**Polar metabolites in urine of healthy human adults (HILIC, positive ion mode)**

Clean-catch urine was collected from adults without known kidney disease, who served as controls in a study of urinary RNA and metabolites in kidney stone formers. Whole urine was kept cold, processed within hours and extracted with cold acetonitrile–methanol. Polar small molecules were separated by hydrophilic interaction chromatography and detected as positive ions.

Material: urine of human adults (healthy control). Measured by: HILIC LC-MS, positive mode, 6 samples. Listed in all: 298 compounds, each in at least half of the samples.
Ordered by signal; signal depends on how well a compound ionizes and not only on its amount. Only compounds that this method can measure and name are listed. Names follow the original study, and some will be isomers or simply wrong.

compound	seen_in
Creatinine	6/6
Trigonelline	6/6
Betaine	6/6
1-Methylnicotinamide	6/6
Urea	6/6
Acetylcarnitine	6/6
Phenylacetylglutamine	6/6
1-Methylhistidine	6/6
Choline	6/6
3-Methylhistidine	6/6
Creatine	6/6
CAR 4:0	6/6
N6,N6,N6-Trimethyllysine	6/6
N-Acetylcarnosine	6/6
Trimethylamine N-oxide	6/6
Stachydrine	6/6
N1-Methyl-2-pyridone-5-carboxamide	6/6
N6,N6-Dimethyllysine	6/6
Carnitine	6/6
Histidine	6/6
7-Methylguanine	6/6
1-Methyladenosine	6/6
N-Acetylputrescine	6/6
CAR 5:0	6/6
Guanidoacetic acid	6/6
Pro-Hyp	6/6
Propionylcarnitine	6/6
Urocanic acid	6/6
N8-Acetylspermidine	6/6
Glutamine	6/6
Phenylalanine	6/6
5-Hydroxyindole	6/6
4-Imidazoleacetic acid	6/6
N6-Acetyllysine	6/6
Anserine	6/6
N-Acetylhistidine	6/6
CAR 3:0;DC	6/6
2-Aminophenol	6/6
Lysine	6/6
N,N-Dimethylguanosine	6/6
CAR 5:0;OH	6/6
Tryptophan	6/6
Caffeine	6/6
N-alpha-Acetyllysine	6/6
Cytosine	6/6
Pantothenic acid	6/6
1-Methylhistamine	6/6
N-Acetylhistamine	6/6
Ethanolamine	6/6
Ectoine	6/6
Hippuric acid	6/6
CAR 4:0;OH	6/6
N-Methylhistidine	6/6
Carnosine	6/6
Homocitrulline	6/6
1-Methylguanosine	6/6
Glycerophosphocholine	6/6
Alanine	6/6
Leucine	6/6
5-Acetylamino-6-amino-3-methyluracil	6/6
Hemistercobilin	6/6
Nicotinamide riboside	6/6
Betonicine	6/6
Arginine	6/6
5'-Methylthioadenosine	6/6
Nicotinamide N-oxide	6/6
4-Aminohippuric acid	6/6
2-Dimethylamino-6-hydroxypurine	6/6
N-epsilon-Methyllysine	6/6
CAR 8:0	6/6
Guanidinosuccinic acid	6/6
2-Aminoadipic acid	6/6
Phenylacetaldehyde	6/6
N-Methylproline	6/6
N-(2,6-Dimethylphenyl)-1-piperazineacetamide	6/6
Asp-Gly	6/6
Caprolactam	6/6
Pro-Pro	6/6
Hypoxanthine	6/6
Threonine	6/6
3'-O-Methylcytidine	6/6
4-Guanidinobutyric acid	6/6
CAR 6:0	6/6
Serine	6/6
D-Asparagine	6/6
3-Carboxypropyl trimethylammonium	6/6
Cinnamoylcarnitine	6/6
Thiamine	6/6
1,7-Dimethyluric acid	6/6
Glutarylcarnitine	6/6
Thymine	6/6
Nicotinamide	6/6
Guanine	6/6
Asp-Arg	6/6
Indole-3-carboxaldehyde	6/6
N1,N12-Diacetylspermine	6/6
Glycine	6/6
4,6-Diamino-5-formamidopyrimidine	6/6
2-Butoxypyridine	6/6
Isoleucine	6/6
1-Methylxanthine	6/6
CAR 10:0	6/6
Sulforaphane N-acetylcysteine	4/6
Valyl-proline	6/6
N2-Methylguanosine	6/6
Cystine	6/6
Asp-Pro	6/6
2,3-Dehydro-2-deoxy-N-acetylneuraminic acid	6/6
Lys-Asp	6/6
Pro-Gln	6/6
N-Methylisoleucine	6/6
2-Acetylpyrazine	6/6
4-Pyridoxic acid	6/6
N-Acetylneuraminic acid	6/6
3-(1-Pyrazolyl)-alanine	6/6
Taurine	6/6
gamma-Glutamylisoleucine	6/6
Pro-Ala	6/6
Adipoylcarnitine	6/6
Betaine aldehyde	6/6
Stercobilin	5/6
Riboflavin	6/6
3-Methylcytidine	6/6
Asp-His	6/6
3-Pyridylacetic acid	6/6
Phenylacetylglutamic acid	6/6
S-Adenosylmethionine	6/6
Methionine sulfoxide	6/6
Kynurenine	6/6
Maltol	6/6
S-Succinylcysteine	6/6
Histamine	6/6
N-Carboxyethyl-gamma-aminobutyric acid	6/6
Cyclo(Leu-Pro)	6/6
Adenine	6/6
3-Methyladenine	6/6
Homoarginine	6/6
Cystathionine	6/6
Dihydrobiopterin	6/6
Homoserine	6/6
Androsterone glucuronide	6/6
Phe-Pro	6/6
Sucrose	6/6
AICA ribonucleoside	6/6
3-Hydroxyphenylacetylglutamine	6/6
Cyclohexylamine	6/6
Indole-6-carboxaldehyde	6/6
N-(2-Furoyl)glycine	6/6
Pro-Phe	6/6
Paraxanthine	6/6
Pro-Ser	6/6
2-Butyl-3-methylpyrazine	6/6
Cyclo(Pro-Val)	6/6
N-alpha-Acetylornithine	6/6
Actarit	6/6
trans-4-Hydroxyproline	6/6
2-Aminophenol sulfate	6/6
Pyridoxine	6/6
Glu-Thr	6/6
Z-Ligustilide	6/6
Glu-Phe	6/6
Acetylcholine	6/6
Pipecolic acid	6/6
Cucurbitin	6/6
Mepiquat	6/6
Ornithine	6/6
Pterin	6/6
Pro-Thr	6/6
N6-Methyladenosine	6/6
2,3,5-Trimethylpyrazine	6/6
Ala-Ala	6/6
N-Methylleucine	6/6
Spermine	6/6
Pyridoxal	6/6
Argininosuccinic acid	6/6
1,3-Cyclohexanedione	6/6
N-Acetylglucosaminylasparagine	6/6
Glucosamine	6/6
2,6-Dimethylpyridine	5/6
1-Methyluric acid	6/6
4-Hydroxyquinoline	6/6
5-Hydroxylysine	6/6
Adenosine	6/6
Ala-Gln	6/6
Isoxanthopterin	6/6
3,6,9-Trioxaundecanedioic acid	5/6
Pro-Glu	6/6
Thymol	6/6
Glutamic acid	6/6
3,4-Dimethoxycinnamic acid	6/6
Lanthionine	6/6
Pseudoephedrine or Ephedrine	5/6
Hexahydrohippuric acid	6/6
Deoxyadenosine	6/6
3-Methoxytyramine	6/6
3-Pyridinemethanol	6/6
2-Pyridylacetic acid	6/6
Asp-Asp	6/6
N-Acetyltryptophan	6/6
Indole-3-acetamide	6/6
4-Hydroxy-6-methyl-2-pyrone	6/6
Acetaminophen	6/6
Saccharopine	6/6
Glu-Pro	6/6
3-Aminophenol	6/6
S-Sulfocysteine	6/6
3-Ureidopropionic acid	6/6
7,8-Dihydroneopterin	5/6
His-Gly	6/6
Methionine	6/6
4-Hydroxyhippuric acid	6/6
N-Acetylaspartylglutamic acid	6/6
Indole-3-carbinol	6/6
Guanidinopropionic acid	6/6
S-Methyl-3-thioacetaminophen	6/6
Quinoline-2,8-diol	6/6
N-Acetyl-O-methyltyrosine	6/6
Phenylacetylhistidine	6/6
Arginyl-glycine	6/6
Isoserine	6/6
Xanthosine	6/6
Lidocaine	6/6
Quinoline-2,4-diol	6/6
Tiglylglycine	6/6
Melamine	6/6
N-Methyl-gamma-oxo-3-pyridinebutanamide	6/6
Gabapentin	6/6
Alliin	6/6
Methylurea	6/6
Phe-Gly	6/6
Acetaminophen sulfate	6/6
Lys-Ala	6/6
6-Hydroxymelatonin	6/6
Phenethyl acetate	6/6
trans-3'-Hydroxycotinine	6/6
Glycocholic acid	6/6
Carboxyibuprofen	6/6
S-Adenosylhomocysteine	6/6
Dimethyl sulfoxide	6/6
Cytidine	6/6
Dihydrocarvone	6/6
Arginyl-alanine	6/6
Theanine	6/6
N5-Carbamoyl-N2-(phenylacetyl)ornithine	6/6
Pyridoxamine	6/6
Serotonin	6/6
2'-O-Methyladenosine	6/6
S-Carboxymethylcysteine	6/6
Allantoic acid	6/6
p-Toluenesulfonic acid	6/6
3-Hydroxyhippuric acid sulfate	6/6
4-Hydroxyomeprazole sulfide	5/6
Synephrine	6/6
Benzhydrol	6/6
Norcotinine	6/6
N-Acetylglutamine	6/6
Omeprazole sulfide	4/6
Piperine	6/6
Metoprolol acid	6/6
Glu-Gln	6/6
gamma-Glutamyltyrosine	6/6
cAMP	6/6
Tramadol	5/6
trans-3'-Hydroxynorcotinine	6/6
Piperitone	6/6
3-Methyloxindole	6/6
Arg-Glu	6/6
Carboxyethyl hydroxychroman	6/6
Didemethylcitalopram	6/6
trans-3'-Hydroxycotinine glucuronide	5/6
alpha-Hydroxymetoprolol	5/6
3-Cysteinylacetaminophen	5/6
cGMP	6/6
N,N-Didesmethyl-O-desmethylvenlafaxine	6/6
Enterolactone glucuronide	3/6
His-Gln	6/6
Cotinine N-oxide	6/6
Phosphocholine	6/6
Desmethylcitalopram	6/6
ar-Turmerone	5/6
3-Hydroxykynurenine	6/6
Escitalopram	6/6
Cysteine-glutathione disulfide	6/6
Carvedilol	6/6
Melatonin	6/6
Daidzein	6/6
Bisabolol oxide A	4/6
7-Methylguanosine	3/6
Adenosine 3'-monophosphate	6/6
7-Methyluric acid	4/6
2-Hydroxyibuprofen	5/6
N-Bisdesmethyltramadol	4/6
Doxylamine	3/6
Fentanyl	3/6
4-Acetamidophenyl glucuronide	3/6
Nornicotine	3/6
Arginyl-glutamine	5/6
Omeprazole sulfone	3/6

Creatinine leads the list, followed by nitrogenous dietary and catabolic compounds such as trigonelline from coffee, betaine, 1-methylnicotinamide from niacin breakdown, and urea. Short-chain acylcarnitines, methylated histidines and lysines, and the gut-microbial co-metabolites phenylacetylglutamine and trimethylamine N-oxide also rank high, as expected for renal excretion. Many drug metabolites and dietary compounds appear lower down, reflecting what individual donors ate or took, and the ranks are by signal intensity, so they partly reflect how well each compound ionizes.